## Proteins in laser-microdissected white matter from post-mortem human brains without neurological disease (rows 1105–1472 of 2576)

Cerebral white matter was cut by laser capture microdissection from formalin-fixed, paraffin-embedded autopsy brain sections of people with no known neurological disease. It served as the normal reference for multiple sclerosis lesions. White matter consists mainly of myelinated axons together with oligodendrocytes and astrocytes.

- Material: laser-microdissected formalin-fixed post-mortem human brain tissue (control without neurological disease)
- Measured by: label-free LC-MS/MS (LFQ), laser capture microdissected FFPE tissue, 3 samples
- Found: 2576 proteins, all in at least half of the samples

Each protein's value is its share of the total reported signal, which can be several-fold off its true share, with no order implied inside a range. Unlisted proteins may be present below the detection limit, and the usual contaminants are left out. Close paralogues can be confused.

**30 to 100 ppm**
- ABHD14B
- ABI1
- ACADS
- ACOT1/ACOT2
- ACTR10
- ADAM23
- ADO
- ADSS2
- AGT
- AIP
- AK5
- ALDH1L1
- ANKFY1
- ANP32A
- AP2A2
- AP3D1
- APPL1
- ARHGEF2
- ARL3
- ARPP19
- ATAT1
- ATOX1
- ATP6V1F
- AUH
- B2M
- BBOX1
- BCAP31
- BLVRA
- BPGM
- BPNT1
- BROX
- C11orf54
- C11orf68
- C4A
- CAMK1D
- CAMK2G
- CAPN2
- CARHSP1
- CARS1
- CASK
- CAST
- CC2D1B
- CCDC6
- CD81
- CDH2
- CHMP4A
- CHMP5
- CHMP6
- CISD1
- CKAP5
- CLIP2
- CLSTN1
- CMAS
- CMBL
- CMPK1
- CNTNAP2
- COL12A1
- COPS2
- COPS3
- COPS6
- COX6B1
- COX7A2
- CPM
- CRKL
- CSDE1
- CTNND2
- CTTN
- CUL2
- CUL3
- CUL5
- CYB5R1
- CYFIP1
- DDX3X/DDX3Y
- DEK
- DGLUCY
- DIABLO
- DIP2B
- DNPH1
- DPP6
- DST
- DTD1
- EDF1
- EEA1
- EEF1B2
- EIF2S3/EIF2S3B
- EIF4A1
- EIF4E
- ELAVL1
- ELMO1
- EPN1
- ERC2/ERC1
- ESYT1
- FAH
- FAHD2A/FAHD2B
- FARP1
- FARSB
- FGA
- FKBP2
- FLNC
- FOLH1/FOLH1B
- GABARAPL1/GABARAP
- GALK1
- GCA
- GDAP1
- GGCT
- GIT1
- GLUD2
- GMPR2
- GNB4
- GNL1
- GNPDA1
- GOLGA7
- GPD1L
- GSK3A
- GSPT1/GSPT2
- GYG1
- H1-10
- HACD3
- HAPLN1
- HBG2/HBG1
- HDGF
- HGS
- HIBADH
- HIBCH
- HINT2
- HMOX2
- HNMT
- HNRNPA0
- HNRNPH3
- HNRNPUL2
- HPX
- HSD17B12
- HSPA4L
- HSPG2
- HUWE1
- HYOU1
- IGHG2
- IGHG3
- IGLC3/IGLC2/IGLC6/…
- ILF2
- IMPDH2
- IPO5
- IPO7
- IQGAP1
- ISOC1
- ITGB1
- KCNA2/KCNA3
- KCNAB2
- KGD4
- KHDRBS1
- KIF21A
- KPNA3/KPNA4
- KRT19
- KYAT1
- LAMC1
- LANCL2
- LCMT1
- LGALS3
- LRPPRC
- LSM3
- MACF1
- MAOA
- MAP2K4
- MAPK10/MAPK8
- MAPK8IP3
- MATR3
- MBLAC2
- MCAM
- ME1
- ME2
- ME3
- MIEN1
- MINDY1
- MINK1/MAP4K4
- MLC1
- MPI
- MTCH1
- MTCL3
- MYH14
- MYL12A/MYL12B
- MYLK
- MYO18A
- NADK2
- NARS1
- NDRG3
- NDUFA10
- NDUFA12
- NDUFA9
- NDUFB3
- NDUFB5
- NDUFB6
- NDUFB7
- NDUFB9
- NDUFS5
- NDUFS6
- NDUFS8
- NECTIN1
- NFS1
- NIPSNAP3A
- NIT1
- NIT2
- NME1
- NME3
- NPTN
- NQO1
- NQO2
- NT5C
- NTRK3
- NUDC
- NUDCD2
- OAT
- OGA
- OSTF1
- P4HB
- PA2G4
- PABPC1
- PACSIN2
- PALLD
- PCBD1
- PCYOX1
- PCYT2
- PDE12
- PDE1A
- PDHX
- PFDN2
- PHKG1
- PHLDA3
- PIP4K2B
- PITPNB
- PLCB1
- PLCL1
- PLD3
- PLPBP
- PNPO
- PON2
- PPFIA2
- PPIF
- PPM1H
- PPP1R2B/PPP1R2
- PPP1R9B
- PPP2R5D
- PRKAR2A
- PRKCE
- PRKCSH
- PRMT5
- PSIP1
- PSMA4
- PSMB3
- PSMC2
- PSMC4
- PSMD11
- PSMD13
- PSMD6
- PSMF1
- PTP4A2/PTP4A1
- PTPRN2
- PTPRS
- PYCR3
- RAB23
- RACK1
- RAD23A
- RALB
- RALY
- RANBP1
- RDH11
- RHEB
- RP2
- RPL10/RPL10L
- RPL13A
- RPL21
- RPL23
- RPL24
- RPL27
- RPL28
- RPL36
- RPL38
- RPL5
- RPLP0/RPLP0P6
- RPN2
- RPS10
- RPS12
- RPS17
- RPS23
- RPS27
- RPS28
- RPS3A
- RPS5
- RPS7
- RPS8
- RRAS2
- RTKN
- RUVBL1
- S100A1
- SACM1L
- SAMM50
- SCAI
- SDHB
- SEC14L2
- SEC22B
- SET/SETSIP
- SH3BGRL2
- SH3GL3
- SH3GLB1
- SIK3
- SLC14A1
- SLC24A2
- SLC25A13
- SLC25A4
- SLC25A5
- SLC2A3/SLC2A14
- SLC4A1
- SLC8A2
- SNRPG/SNRPGP15
- SNTB1
- SNX2
- SNX27
- SNX6
- SORT1
- SPTBN4
- SPTLC2/SPTLC3
- SRM
- SRSF1
- STAM/STAM2
- STAMBP
- STAT1
- STK39
- STRAP
- STUM
- STX12
- STX4
- STXBP3
- SULT4A1
- SYNGR2
- SYNGR3
- TBC1D17
- TFAM
- TJP1
- TMEM109
- TMEM11
- TMEM163
- TMEM30A
- TMPO
- TNPO1
- TPD52
- TPD52L2
- TPP2
- TRAP1
- TRAPPC3
- TRIM3
- TTC1
- TWF1
- UBE2K
- UBE2O
- UBQLN2
- UBXN6
- UFC1
- UQCRH
- USO1
- VAMP3
- VCL
- VCPIP1
- VPS26A
- VPS4A
- WASF1
- WNK1
- XPNPEP1
- XPO1
- YES1